Title: Oryza sativa Os01g0654500, Isocitrate dehydrogenase [Q7F280]

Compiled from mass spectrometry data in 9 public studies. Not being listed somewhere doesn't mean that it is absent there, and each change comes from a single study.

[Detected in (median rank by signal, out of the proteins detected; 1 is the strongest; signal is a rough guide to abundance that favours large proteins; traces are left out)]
  shoot [rank 68 of 4300 (1 study)]
  shoot (Oryza sativa with Rhizoctonia solani) [rank 72 of 4300 (1 study)]
  seedling [rank 94 of 4200 (1 study)]
  leaf [rank 250 of 6800 (6 studies, 55 to 380)]
  cultured cells [rank 150 of 1900 (1 study)]
  seed [rank 550 of 6000 (1 study)]
  leaf (Oryza sativa with Schizotetranychus oryzae) [rank 200 of 510 (1 study)]

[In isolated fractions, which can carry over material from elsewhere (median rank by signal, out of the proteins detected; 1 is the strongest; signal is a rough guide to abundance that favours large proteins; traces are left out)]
  shoot, extracellular vesicles [rank 430 of 3900 (1 study)]
  shoot, extracellular vesicles (Oryza sativa with Rhizoctonia solani) [rank 520 of 3300 (1 study)]

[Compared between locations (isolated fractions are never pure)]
  Oryza sativa; seed vs leaf: 4.4-fold lower (n=3)